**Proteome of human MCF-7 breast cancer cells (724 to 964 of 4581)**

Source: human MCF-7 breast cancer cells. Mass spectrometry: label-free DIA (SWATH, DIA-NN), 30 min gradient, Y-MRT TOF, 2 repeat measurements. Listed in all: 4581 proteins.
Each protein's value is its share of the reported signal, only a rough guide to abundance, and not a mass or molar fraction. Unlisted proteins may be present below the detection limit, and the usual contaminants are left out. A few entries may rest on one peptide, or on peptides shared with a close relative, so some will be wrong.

  EIF3E – Eukaryotic translation initiation factor 3 subunit E; 220 ppm
  ATP6V1F – V-type proton ATPase subunit F; 220 ppm, detected in 1 of 2
  NUDCD1 – NudC domain-containing protein 1; 220 ppm
  GPD2 – Glycerol-3-phosphate dehydrogenase, mitochondrial; 220 ppm
  TRA2B – Transformer-2 protein homolog beta; 220 ppm
  AK2 – Adenylate kinase 2, mitochondrial; 220 ppm
  TUBB6 – Tubulin beta-6 chain; 220 ppm
  STRAP – Serine-threonine kinase receptor-associated protein; 220 ppm
  NDC1 – Nucleoporin NDC1; 220 ppm
  ADAR – Double-stranded RNA-specific adenosine deaminase; 220 ppm
  MARS1 – Methionine--tRNA ligase, cytoplasmic; 220 ppm
  TOR1AIP1 – Torsin-1A-interacting protein 1; 220 ppm
  ATP6V1G1 – V-type proton ATPase subunit G 1; 220 ppm
  GNB1 – Guanine nucleotide-binding protein G(I)/G(S)/G(T) subunit beta-1; 220 ppm
  NRAS – GTPase NRas; 220 ppm
  SNRPA – U1 small nuclear ribonucleoprotein A; 220 ppm
  SKP1 – S-phase kinase-associated protein 1; 220 ppm
  ABCF1 – ATP-binding cassette sub-family F member 1; 220 ppm
  NUDT5 – ADP-sugar pyrophosphatase; 220 ppm
  GATD3 – Glutamine amidotransferase-like class 1 domain-containing protein 3, mitochondrial; 220 ppm
  C11orf98 – Uncharacterized protein C11orf98; 210 ppm
  CAD – Multifunctional protein CAD; 210 ppm
  SCRIB – Protein scribble homolog; 210 ppm
  POR – NADPH--cytochrome P450 reductase; 210 ppm
  EMG1 – Ribosomal RNA small subunit methyltransferase NEP1; 210 ppm
  ACADVL – Very long-chain specific acyl-CoA dehydrogenase, mitochondrial; 210 ppm
  LSM8 – U6 snRNA-associated Sm-like protein LSm8; 210 ppm
  EFTUD2 – 116 kDa U5 small nuclear ribonucleoprotein component; 210 ppm
  SERPINB6 – Serpin B6; 210 ppm
  CSK – Tyrosine-protein kinase CSK; 210 ppm
  MPDU1 – Mannose-P-dolichol utilization defect 1 protein; 210 ppm
  USP8 – Ubiquitin carboxyl-terminal hydrolase 8; 210 ppm
  AIP – AH receptor-interacting protein; 210 ppm
  VAPB – Vesicle-associated membrane protein-associated protein B/C; 210 ppm
  MTHFD2 – Bifunctional methylenetetrahydrofolate dehydrogenase/cyclohydrolase, mitochondrial; 210 ppm
  NDUFS1 – NADH-ubiquinone oxidoreductase 75 kDa subunit, mitochondrial; 210 ppm
  TFG – Protein TFG; 210 ppm
  LAP3 – Cytosol aminopeptidase; 210 ppm
  NUP98 – Nuclear pore complex protein Nup98-Nup96; 210 ppm
  SDHA – Succinate dehydrogenase [ubiquinone] flavoprotein subunit, mitochondrial; 210 ppm
  RPL19 – Large ribosomal subunit protein eL19; 210 ppm
  UFD1 – Ubiquitin recognition factor in ER-associated degradation protein 1; 210 ppm
  ATP2A2 – Sarcoplasmic/endoplasmic reticulum calcium ATPase 2; 210 ppm
  KIF5B – Kinesin-1 heavy chain; 210 ppm
  ECI1 – Enoyl-CoA delta isomerase 1, mitochondrial; 210 ppm
  EWSR1 – RNA-binding protein EWS; 210 ppm
  PSMD7 – 26S proteasome non-ATPase regulatory subunit 7; 210 ppm
  NUDC – Nuclear migration protein nudC; 210 ppm
  TOP2A – DNA topoisomerase 2-alpha; 210 ppm
  NAXE – NAD(P)H-hydrate epimerase; 210 ppm
  PSMD3 – 26S proteasome non-ATPase regulatory subunit 3; 210 ppm
  TMEM97 – Sigma intracellular receptor 2; 210 ppm
  MYG1 – MYG1 exonuclease; 210 ppm
  PSMD5 – 26S proteasome non-ATPase regulatory subunit 5; 210 ppm
  BLMH – Bleomycin hydrolase; 210 ppm
  QARS1 – Glutamine--tRNA ligase; 200 ppm
  RPL38 – Large ribosomal subunit protein eL38; 200 ppm
  FKBP2 – Peptidyl-prolyl cis-trans isomerase FKBP2; 200 ppm
  AK3 – GTP:AMP phosphotransferase AK3, mitochondrial; 200 ppm
  PSME2 – Proteasome activator complex subunit 2; 200 ppm
  SF3A3 – Splicing factor 3A subunit 3; 200 ppm
  API5 – Apoptosis inhibitor 5; 200 ppm
  ALDH6A1 – Methylmalonate-semialdehyde/malonate-semialdehyde dehydrogenase [acylating], mitochondrial; 200 ppm
  PSMD11 – 26S proteasome non-ATPase regulatory subunit 11; 200 ppm
  RBM14 – RNA-binding protein 14; 200 ppm
  GOT1 – Aspartate aminotransferase, cytoplasmic; 200 ppm
  PGRMC2 – Membrane-associated progesterone receptor component 2; 200 ppm
  SLC1A5 – Neutral amino acid transporter B(0); 200 ppm
  PGAM5 – Serine/threonine-protein phosphatase PGAM5, mitochondrial; 200 ppm
  ISOC2 – Isochorismatase domain-containing protein 2; 200 ppm
  SLC25A11 – Mitochondrial 2-oxoglutarate/malate carrier protein; 200 ppm
  RAB13 – Ras-related protein Rab-13; 200 ppm
  BCLAF1 – Bcl-2-associated transcription factor 1; 200 ppm
  FAF2 – FAS-associated factor 2; 200 ppm
  TFRC – Transferrin receptor protein 1; 200 ppm
  PCK2 – Phosphoenolpyruvate carboxykinase [GTP], mitochondrial; 200 ppm
  ESYT1 – Extended synaptotagmin-1; 200 ppm
  GTPBP4 – GTP-binding protein 4; 200 ppm
  ARPC5L – Actin-related protein 2/3 complex subunit 5-like protein; 200 ppm
  CYC1 – Cytochrome c1, heme protein, mitochondrial; 200 ppm
  CAPZA2 – F-actin-capping protein subunit alpha-2; 200 ppm
  SH3BGRL3 – SH3 domain-binding glutamic acid-rich-like protein 3; 200 ppm
  PUF60 – Poly(U)-binding-splicing factor PUF60; 200 ppm
  MOGS – Mannosyl-oligosaccharide glucosidase; 200 ppm
  IQGAP1 – Ras GTPase-activating-like protein IQGAP1; 200 ppm
  VBP1 – Prefoldin subunit 3; 200 ppm
  AP2A1 – AP-2 complex subunit alpha-1; 200 ppm
  COX7C – Cytochrome c oxidase subunit 7C, mitochondrial; 200 ppm
  CRYZ – Quinone oxidoreductase; 200 ppm
  ARHGEF16 – Rho guanine nucleotide exchange factor 16; 200 ppm
  FLNC – Filamin-C; 200 ppm
  SLC27A3 – Long-chain fatty acid transport protein 3; 200 ppm
  IPO5 – Importin-5; 200 ppm
  TMED2 – Transmembrane emp24 domain-containing protein 2; 200 ppm
  UBAP2L – Ubiquitin-associated protein 2-like; 200 ppm
  EIF3K – Eukaryotic translation initiation factor 3 subunit K; 200 ppm
  PRPF8 – Pre-mRNA-processing-splicing factor 8; 200 ppm
  GCDH – Glutaryl-CoA dehydrogenase, mitochondrial; 200 ppm
  SPR – Sepiapterin reductase; 190 ppm
  RPS6KB1 – Ribosomal protein S6 kinase beta-1; 190 ppm
  CYP51A1 – Lanosterol 14-alpha demethylase; 190 ppm
  ENSA – Alpha-endosulfine; 190 ppm
  DNASE2 – Deoxyribonuclease-2-alpha; 190 ppm
  PMPCB – Mitochondrial-processing peptidase subunit beta; 190 ppm
  SNRNP200 – U5 small nuclear ribonucleoprotein 200 kDa helicase; 190 ppm
  DECR1 – 2,4-dienoyl-CoA reductase [(3E)-enoyl-CoA-producing], mitochondrial; 190 ppm
  CBX5 – Chromobox protein homolog 5; 190 ppm
  ITPK1 – Inositol-tetrakisphosphate 1-kinase; 190 ppm
  PSMC5 – 26S proteasome regulatory subunit 8; 190 ppm
  MYO1C – Unconventional myosin-Ic; 190 ppm
  PSMA3 – Proteasome subunit alpha type-3; 190 ppm
  SFXN1 – Sideroflexin-1; 190 ppm
  ALDH9A1 – 4-trimethylaminobutyraldehyde dehydrogenase; 190 ppm
  TFF1 – Trefoil factor 1; 190 ppm
  ACO2 – Aconitate hydratase, mitochondrial; 190 ppm
  YARS1 – Tyrosine--tRNA ligase, cytoplasmic; 190 ppm
  TOP2B – DNA topoisomerase 2-beta; 190 ppm
  PNPT1 – Polyribonucleotide nucleotidyltransferase 1, mitochondrial; 190 ppm
  FIS1 – Mitochondrial fission 1 protein; 190 ppm
  PSMC6 – 26S proteasome regulatory subunit 10B; 190 ppm
  AK1 – Adenylate kinase isoenzyme 1; 190 ppm
  PPIH – Peptidyl-prolyl cis-trans isomerase H; 190 ppm
  ACP1 – Low molecular weight phosphotyrosine protein phosphatase; 190 ppm
  ATP5MK – ATP synthase F(0) complex subunit k, mitochondrial; 190 ppm
  ENY2 – Transcription and mRNA export factor ENY2; 190 ppm
  MTA2 – Metastasis-associated protein MTA2; 190 ppm
  MRPS23 – Small ribosomal subunit protein mS23; 190 ppm
  OSTC – Oligosaccharyltransferase complex subunit OSTC; 190 ppm
  PRPF6 – Pre-mRNA-processing factor 6; 190 ppm
  PSMD4 – 26S proteasome non-ATPase regulatory subunit 4; 190 ppm
  PBK – Lymphokine-activated killer T-cell-originated protein kinase; 190 ppm
  XPOT – Exportin-T; 190 ppm
  TRIP6 – Thyroid receptor-interacting protein 6; 190 ppm
  AP2M1 – AP-2 complex subunit mu; 190 ppm
  CPT1A – Carnitine O-palmitoyltransferase 1, liver isoform; 190 ppm
  STT3A – Dolichyl-diphosphooligosaccharide--protein glycosyltransferase subunit STT3A; 190 ppm
  CISD2 – CDGSH iron-sulfur domain-containing protein 2; 190 ppm
  PCMT1 – Protein-L-isoaspartate(D-aspartate) O-methyltransferase; 190 ppm
  PMM2 – Phosphomannomutase 2; 190 ppm
  NDUFB10 – NADH dehydrogenase [ubiquinone] 1 beta subcomplex subunit 10; 190 ppm
  PFDN2 – Prefoldin subunit 2; 190 ppm
  ELP1 – Elongator complex protein 1; 190 ppm
  TRIR – Telomerase RNA component interacting RNase; 190 ppm
  SRSF10 – Serine/arginine-rich splicing factor 10; 190 ppm
  PPIL1 – Peptidyl-prolyl cis-trans isomerase-like 1; 190 ppm
  ATP6V1B2 – V-type proton ATPase subunit B, brain isoform; 190 ppm
  YWHAH – 14-3-3 protein eta; 190 ppm
  DAD1 – Dolichyl-diphosphooligosaccharide--protein glycosyltransferase subunit DAD1; 190 ppm
  TNPO1 – Transportin-1; 190 ppm
  KPNA6 – Importin subunit alpha-7; 190 ppm
  DERL1 – Derlin-1; 190 ppm
  RAB21 – Ras-related protein Rab-21; 190 ppm
  ESD – S-formylglutathione hydrolase; 190 ppm
  ERGIC1 – Endoplasmic reticulum-Golgi intermediate compartment protein 1; 190 ppm
  HIC2 – Hypermethylated in cancer 2 protein; 190 ppm
  BAX – Apoptosis regulator BAX; 180 ppm
  RTRAF – RNA transcription, translation and transport factor protein; 180 ppm
  DYNC1H1 – Cytoplasmic dynein 1 heavy chain 1; 180 ppm
  SMC1A – Structural maintenance of chromosomes protein 1A; 180 ppm
  GSS – Glutathione synthetase; 180 ppm
  NUP210 – Nuclear pore membrane glycoprotein 210; 180 ppm
  SNX2 – Sorting nexin-2; 180 ppm
  RCC2 – Protein RCC2; 180 ppm
  GSPT2 – Eukaryotic peptide chain release factor GTP-binding subunit ERF3B; 180 ppm
  PDHB – Pyruvate dehydrogenase E1 component subunit beta, mitochondrial; 180 ppm
  ATP1B3 – Sodium/potassium-transporting ATPase subunit beta-3; 180 ppm
  AIMP1 – Aminoacyl tRNA synthase complex-interacting multifunctional protein 1; 180 ppm
  MRPL21 – Large ribosomal subunit protein bL21m; 180 ppm
  HCFC1 – Host cell factor 1; 180 ppm
  GHITM – Growth hormone-inducible transmembrane protein; 180 ppm
  DHCR24 – Delta(24)-sterol reductase; 180 ppm
  SLC35B2 – Adenosine 3'-phospho 5'-phosphosulfate transporter 1; 180 ppm
  WDR77 – Methylosome protein WDR77; 180 ppm
  SUCLG1 – Succinate--CoA ligase [ADP/GDP-forming] subunit alpha, mitochondrial; 180 ppm
  RDH11 – Retinol dehydrogenase 11; 180 ppm
  ADISSP – Adipose-secreted signaling protein; 180 ppm
  NAPG – Gamma-soluble NSF attachment protein; 180 ppm
  HSPB8 – Heat shock protein beta-8; 180 ppm
  CPNE1 – Copine-1; 180 ppm
  TXNL1 – Thioredoxin-like protein 1; 180 ppm
  HNRNPUL1 – Heterogeneous nuclear ribonucleoprotein U-like protein 1; 180 ppm
  SNRPF – Small nuclear ribonucleoprotein F; 180 ppm
  DDAH2 – Putative hydrolase DDAH2; 180 ppm
  TMOD3 – Tropomodulin-3; 180 ppm
  DNPEP – Aspartyl aminopeptidase; 180 ppm
  SLC25A12 – Electrogenic aspartate/glutamate antiporter SLC25A12, mitochondrial; 180 ppm
  TFAM – Transcription factor A, mitochondrial; 180 ppm
  PPP1R12A – Protein phosphatase 1 regulatory subunit 12A; 180 ppm
  SNRPB – Small nuclear ribonucleoprotein-associated proteins B and B'; 180 ppm
  AIMP2 – Aminoacyl tRNA synthase complex-interacting multifunctional protein 2; 180 ppm
  H1-4 – Histone H1.4; 180 ppm
  RPL26 – Large ribosomal subunit protein uL24; 170 ppm
  TARS1 – Threonine--tRNA ligase 1, cytoplasmic; 170 ppm
  NAT10 – RNA cytidine acetyltransferase; 170 ppm
  TSPO – Translocator protein; 170 ppm
  HAT1 – Histone acetyltransferase type B catalytic subunit; 170 ppm
  NDUFB4 – NADH dehydrogenase [ubiquinone] 1 beta subcomplex subunit 4; 170 ppm
  RAB25 – Ras-related protein Rab-25; 170 ppm
  MGST1 – Microsomal glutathione S-transferase 1; 170 ppm
  SEPTIN8 – Septin-8; 170 ppm
  CMPK1 – UMP-CMP kinase; 170 ppm
  CAPNS1 – Calpain small subunit 1; 170 ppm
  NDUFA9 – NADH dehydrogenase [ubiquinone] 1 alpha subcomplex subunit 9, mitochondrial; 170 ppm
  BOLA1 – BolA-like protein 1; 170 ppm
  EIF2A – Eukaryotic translation initiation factor 2A; 170 ppm
  MAP4 – Microtubule-associated protein 4; 170 ppm
  CAPRIN1 – Caprin-1; 170 ppm
  UQCRB – Cytochrome b-c1 complex subunit 7; 170 ppm
  UBA2 – SUMO-activating enzyme subunit 2; 170 ppm
  GSR – Glutathione reductase, mitochondrial; 170 ppm
  FDPS – Farnesyl pyrophosphate synthase; 170 ppm
  RPA3 – Replication protein A 14 kDa subunit; 170 ppm
  GCN1 – Stalled ribosome sensor GCN1; 170 ppm
  SSR1 – Translocon-associated protein subunit alpha; 170 ppm
  TMEM33 – Transmembrane protein 33; 170 ppm
  RBM8A – RNA-binding protein 8A; 170 ppm
  PDZRN3 – E3 ubiquitin-protein ligase PDZRN3; 170 ppm
  UBFD1 – Ubiquitin domain-containing protein UBFD1; 170 ppm
  HNRNPUL2 – Heterogeneous nuclear ribonucleoprotein U-like protein 2; 170 ppm
  NDUFA8 – NADH dehydrogenase [ubiquinone] 1 alpha subcomplex subunit 8; 170 ppm
  S100A10 – Protein S100-A10; 170 ppm
  ERP44 – Endoplasmic reticulum resident protein 44; 170 ppm
  NUTF2 – Nuclear transport factor 2; 170 ppm
  BAZ1B – Tyrosine-protein kinase BAZ1B; 170 ppm
  PES1 – Pescadillo homolog; 170 ppm
  SEC11A – Signal peptidase complex catalytic subunit SEC11A; 170 ppm
  SFN – 14-3-3 protein sigma; 170 ppm
  DNAJA2 – DnaJ homolog subfamily A member 2; 170 ppm
  PYCR3 – Pyrroline-5-carboxylate reductase 3; 170 ppm
  EIF3L – Eukaryotic translation initiation factor 3 subunit L; 170 ppm
  ELOB – Elongin-B; 170 ppm
  DHFR – Dihydrofolate reductase; 170 ppm
  TPD52 – Tumor protein D52; 170 ppm
  PRMT5 – Protein arginine N-methyltransferase 5; 170 ppm
  MSH2 – DNA mismatch repair protein Msh2; 170 ppm
  CTSB – Cathepsin B; 170 ppm
  PSMB3 – Proteasome subunit beta type-3; 170 ppm
  RBM25 – RNA-binding protein 25; 170 ppm
  BAG6 – Large proline-rich protein BAG6; 170 ppm
  TBCB – Tubulin-folding cofactor B; 170 ppm
  PLIN3 – Perilipin-3; 170 ppm